## Ubiquitin carboxyl-terminal hydrolase (5573452) in Aedes aegypti

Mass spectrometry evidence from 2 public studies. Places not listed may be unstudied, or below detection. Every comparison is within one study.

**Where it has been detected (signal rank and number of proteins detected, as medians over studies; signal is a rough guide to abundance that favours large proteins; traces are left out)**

testis (Aedes aegypti with Wolbachia pipientis) — rank 500 of 2400 (1 study)
Aag-2 cells — rank 670 of 1400 (1 study)
Aag-2 cells (Aedes aegypti with Chikungunya virus) — rank 680 of 1300 (1 study)
embryo (Aedes aegypti with Wolbachia pipientis) — rank 640 of 1000 (1 study)

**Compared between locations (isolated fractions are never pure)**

Aedes aegypti | early embryo vs testis | 2.6-fold lower (n=3)